**Cpne1 (Copine-1) in Mus musculus (entries 1 to 205 of 411)**

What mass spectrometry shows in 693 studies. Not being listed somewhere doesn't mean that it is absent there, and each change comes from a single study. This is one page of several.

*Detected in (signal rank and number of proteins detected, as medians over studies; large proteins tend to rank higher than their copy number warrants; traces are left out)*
glomeruli  #500 of 9700 (1 study)
induced regulatory T cells  #340 of 3800 (1 study)
naive CD4+ T cells  #350 of 3500 (4 studies, 320 to 610)
tenocytes  #480 of 6200 (1 study)
spermatogonia  #490 of 5900 (2 studies, 430 to 540)
cortical astrocytes  #530 of 6500 (1 study)
liver endothelial cells  #420 of 4100 (1 study)
thymus  #580 of 7800 (3 studies, 510 to 730)
kidney glomerulus  #690 of 8800 (1 study)
Hepa 1-6 cells  #610 of 6100 (2 studies, 490 to 730)
naive CD8+ T cells  #540 of 4700 (2 studies, 500 to 590)
bEnd.3 cells  #580 of 5300 (2 studies, 450 to 710)
spleen T cells  #470 of 3300 (1 study)
E0771 cells  #640 of 6000 (1 study)
cerebral microvessels  #410 of 2300 (1 study)
reticulocytes  #380 of 2000 (1 study)
pulmonary artery smooth muscle cells  #440 of 2200 (1 study)
Hoxb8-derived neutrophils  #590 of 3900 (1 study)
natural killer cells  #640 of 4600 (2 studies, 600 to 670)
spermatocytes  #790 of 7000 (1 study)
lung neutrophils  #600 of 4000 (2 studies, 540 to 660)
skin fibroblasts  #690 of 5400 (1 study)
spinal cord macrophages  #880 of 8400 (1 study)
activated B cells  #850 of 7800 (2 studies, 570 to 1100)
C2C12 cells  #830 of 7200 (1 study)
BMA3.1A7 cells  #750 of 5500 (1 study)
thoracic aorta  #910 of 7900 (1 study)
bone marrow neutrophils  #630 of 3700 (4 studies, 280 to 670)
glomerular endothelial cells  #650 of 4000 (1 study)
kidney medullary cells  #680 of 4200 (1 study)
lung adenocarcinoma cells  #780 of 5500 (1 study)
primary myoblasts  #750 of 5000 (2 studies, 630 to 860)
spleen B cells  #810 of 5900 (2 studies, 730 to 900)
subcutaneous adipose tissue  #860 of 6200 (2 studies, 620 to 1100)
CD4+ T cells  #860 of 6100 (9 studies, middle half 700 to 920)
pericytes  #790 of 5000 (1 study)
LLC cells  #850 of 5500 (1 study)
marginal zone B cells  #810 of 4900 (1 study)
splenic marginal zone B cells  #820 of 4900 (1 study)
lung fibroblasts  #980 of 7100 (1 study)
brain endothelial cells  #660 of 3100 (7 studies, 290 to 990)
spleen  #940 of 6100 (13 studies, middle half 700 to 1200)
blood myeloid cells  #940 of 6000 (1 study)
AML cells  #910 of 5600 (1 study)
lung  #870 of 5000 (21 studies, middle half 530 to 1100)
pancreatic cancer cells  #1000 of 7100 (1 study)
fibroblasts  #1000 of 6400 (2 studies, 940 to 1000)
visceral adipose tissue  #1000 of 6300 (2 studies, 790 to 1200)
synovial fluid  #560 of 2000 (1 study)
activated CD4+ T cells  #860 of 4600 (2 studies, 600 to 1100)
calvaria  #860 of 4600 (1 study)
NIH-3T3 cells  #830 of 4300 (9 studies, middle half 800 to 990)
B16 cells  #950 of 5600 (1 study)
dendritic cells  #300 of 560 (1 study)
gonadal adipose tissue  #1000 of 6400 (1 study)
immortalized macrophages  #770 of 3400 (2 studies, 740 to 800)
skeletal muscle endothelial cells  #380 of 810 (1 study)
T cells  #950 of 5100 (4 studies, 790 to 1200)
lymph node T cells  #1100 of 7000 (1 study)
splenic red pulp macrophages  #1100 of 6400 (1 study)
CD8+ T cells  #1100 of 6500 (15 studies, middle half 620 to 1300)
hematopoietic progenitor cells  #1100 of 6600 (1 study)
nucleus accumbens  #1000 of 5400 (1 study)
alveolar macrophages  #870 of 4000 (1 study)
embryonic fibroblasts  #960 of 4800 (26 studies, middle half 840 to 1400)
monocytic MDSCs  #600 of 1900 (1 study)
MH22a cells  #1100 of 6300 (1 study)
lineage-negative bone marrow cells  #890 of 4000 (1 study)
blood progenitor cells  #1300 of 8300 (1 study)
muscle stem cells  #1100 of 5900 (2 studies, 1000 to 1100)
superior mesenteric artery  #710 of 2400 (1 study)
midbrain  #1000 of 5100 (1 study)
splenic CD4+ T cells  #600 of 1700 (1 study)
liver sinusoidal endothelial cells  #1200 of 6500 (1 study)
bone marrow  #980 of 4400 (4 studies, 790 to 1200)
mesangial cells  #870 of 3500 (1 study)
subcutaneous white adipose tissue  #1200 of 6100 (3 studies, 1100 to 1500)
B cells  #1200 of 6000 (3 studies, 670 to 2600)
retinal progenitor cells  #1000 of 4700 (1 study)
γδT17 cells  #1200 of 6100 (1 study)
adipose tissue  #1200 of 6500 (1 study)
iKras PDAC cells  #1100 of 5100 (1 study)
astrocytes  #1300 of 6800 (2 studies, 360 to 2200)
peritoneal mast cells  #1100 of 4700 (1 study)
sciatic nerve  #1000 of 4500 (5 studies, 1000 to 1400)
bone marrow inflammatory monocytes  #1300 of 6700 (1 study)
cytotoxic T cells  #1300 of 6600 (5 studies, 780 to 1600)
bone marrow pro/pre-B cells  #1000 of 4200 (1 study)
heart endothelial cells  #450 of 820 (1 study)
pancreatic epithelial cells  #1200 of 5400 (1 study)
liver-recruited macrophages  #1100 of 4600 (1 study)
activated T cells  #760 of 2300 (1 study)
anterior presomitic mesoderm  #1400 of 7500 (1 study)
RIL-175 cells  #700 of 1900 (1 study)
hypothalamus  #1300 of 6000 (7 studies, 760 to 1900)
CLU177 cells  #1000 of 4100 (1 study)
somites  #1400 of 7500 (1 study)
tail tendon  #790 of 2300 (1 study)
cultured microglia  #1400 of 7000 (1 study)
forebrain  #1400 of 7600 (1 study)
T-cell blasts  #1100 of 4100 (1 study)
lung endothelial cells  #500 of 900 (1 study)
3T3-L1 adipocytes  #910 of 3000 (1 study)
bone marrow monocytes  #1100 of 4100 (1 study)
peritoneal macrophages  #1400 of 6800 (1 study)
calvarial osteoblasts  #1200 of 4800 (1 study)
leukemia stem cells  #1300 of 6100 (2 studies, 930 to 1700)
glomerulus  #1100 of 4200 (5 studies, 610 to 1400)
Ba/F3 cells  #1200 of 4900 (3 studies, 810 to 1500)
gonadal white adipocytes  #1500 of 7600 (1 study)
posterior presomitic mesoderm  #1500 of 7400 (1 study)
embryonic cerebral cortex  #1400 of 6200 (2 studies, 1200 to 1500)
cancer-associated fibroblasts  #1300 of 5500 (1 study)
Pfa1 cells  #1100 of 4100 (1 study)
dentate gyrus  #1100 of 3800 (2 studies, 940 to 1200)
head  #1300 of 5800 (1 study)
brown adipose tissue  #1200 of 4500 (10 studies, middle half 1000 to 1500)
blood basophils  #1100 of 3700 (1 study)
microglia  #1400 of 6000 (9 studies, middle half 1200 to 1800)
B16-F10 cells  #1600 of 7400 (1 study)
C2C12 myotubes  #1100 of 3700 (4 studies, 1000 to 2200)
preMegE bone marrow progenitors  #1200 of 4200 (1 study)
small cell lung cancer cells  #1400 of 5700 (1 study)
stomach  #1600 of 7700 (3 studies, 1500 to 2100)
hippocampal neurons  #1600 of 7300 (2 studies, 1400 to 1700)
lens fiber cells  #890 of 2300 (1 study)
neural stem cells  #1200 of 4000 (3 studies, 1000 to 1500)
neocortex  #1300 of 5100 (1 study)
peritoneal exudate cells  #1300 of 4700 (1 study)
CT26 cells  #860 of 2100 (1 study)
pre-B cells  #1000 of 3000 (2 studies, 760 to 1300)
femur  #1500 of 6200 (1 study)
IMG microglial cells  #1700 of 7700 (2 studies, 1300 to 2000)
epididymal white adipose tissue  #1300 of 4800 (5 studies, 850 to 1600)
Th17 cells  #1300 of 4600 (2 studies, 920 to 1700)
forearm bone  #1500 of 6400 (1 study)
ileum  #1500 of 6100 (1 study)
C2C12 myoblasts  #800 of 1700 (1 study)
preosteoclasts  #1400 of 5600 (1 study)
N9 microglia  #1500 of 6300 (1 study)
hematopoietic stem cells  #760 of 1500 (3 studies, 520 to 960)
bone marrow-derived dendritic cells (Mus musculus with Murine coronavirus)  #990 of 2600 (1 study)
peripheral nerve  #1100 of 2900 (1 study)
pelvis  #1500 of 6100 (1 study)
AML12 cells  #1300 of 4100 (3 studies, 920 to 1400)
Th2 cells  #1700 of 7200 (2 studies, 1200 to 2100)
Pfa1 embryonic fibroblasts  #880 of 1900 (1 study)
podocytes  #1500 of 5500 (2 studies, 1100 to 1900)
pancreas  #1800 of 7400 (2 studies, 1400 to 2100)
gonadal white adipose tissue  #660 of 1000 (1 study)
BV-2 cells  #1600 of 6000 (5 studies, 780 to 1900)
Y1 cells  #1200 of 3400 (1 study)
NSC-34 cells  #1600 of 6300 (1 study)
ventral tegmental area  #1200 of 3200 (1 study)
lung tumor  #1500 of 5000 (2 studies, 1000 to 1900)
Hoxb8 progenitor cells  #1400 of 4800 (1 study)
bone marrow-derived dendritic cells  #1100 of 2900 (2 studies, 1000 to 1200)
bone marrow-derived macrophages  #1500 of 5100 (11 studies, middle half 1100 to 2000)
LM3 cells  #1600 of 5800 (1 study)
jejunum  #1600 of 5400 (3 studies, 800 to 1700)
small mesenteric artery  #700 of 1100 (1 study)
right atrium  #1600 of 5500 (2 studies, 1300 to 1900)
aorta  #1100 of 2800 (6 studies, 520 to 1500)
granulosa cells  #1200 of 3200 (1 study)
tear fluid  #710 of 1100 (1 study)
left atrium  #1600 of 5300 (2 studies, 1300 to 1900)
kidney abscess (Mus musculus with Staphylococcus aureus)  #1000 of 2100 (1 study)
hepatoma cells  #2000 of 8600 (1 study)
thalamus  #2100 of 8800 (1 study)
blastocyst  #1600 of 5200 (2 studies, 1200 to 1900)
distal colon  #1700 of 6000 (1 study)
ML-1 cells  #1900 of 7000 (1 study)
skin  #1100 of 2600 (4 studies, 810 to 1600)
MPC3 cells  #1100 of 2500 (1 study)
GT1-7 cells  #1400 of 3700 (1 study)
preCFU-E bone marrow progenitors  #1500 of 4400 (1 study)
cortical thymic epithelial cells  #1200 of 2900 (1 study)
brain  #1600 of 5100 (43 studies, middle half 1400 to 2000)
corpus callosum  #1600 of 5100 (2 studies, 1600 to 1700)
nucleus pulposus  #1500 of 4300 (1 study)
4-cell embryo  #1400 of 3600 (2 studies)
8-cell embryo  #1400 of 3900 (2 studies, 1300 to 1500)
circle of Willis  #1500 of 4000 (1 study)
large intestine  #2000 of 7300 (1 study)
cortical cultures (Mus musculus with Human alphaherpesvirus 1)  #1500 of 4100 (1 study)
RAW264.7 cells  #1700 of 5300 (3 studies, 1300 to 2100)
cortex  #1500 of 4200 (3 studies, 1500 to 1800)
immortalized bone marrow-derived macrophages  #1500 of 4400 (5 studies, 1200 to 2100)
proximal colon  #1800 of 5900 (1 study)
forepaw  #1400 of 3500 (1 study)
ovary  #2000 of 6900 (2 studies, 1700 to 2300)
LSK hematopoietic stem and progenitor cells  #930 of 1500 (1 study)
neuroblastoma tumor  #2200 of 8200 (2 studies, 1100 to 3300)
cecum  #1600 of 4200 (1 study)
kidney  #1800 of 5500 (22 studies, middle half 1300 to 2100)
J774A.1 cells  #1900 of 5900 (1 study)
cardiac outflow tract  #1900 of 6200 (1 study)
late 2-cell embryo  #1800 of 5200 (2 studies, 1500 to 2000)
muscle  #1400 of 3500 (2 studies, 1300 to 1600)
colon  #1500 of 3900 (9 studies, middle half 1300 to 1700)
full-grown oocytes  #1600 of 4200 (1 study)
mIMCD-3 cells  #1700 of 5100 (2 studies, 1300 to 2200)
lymph node fibroblastic reticular cells  #1300 of 2800 (1 study)
heart left ventricle  #1700 of 5000 (3 studies, 1300 to 2100)
rectus femoris muscle  #1300 of 2700 (1 study)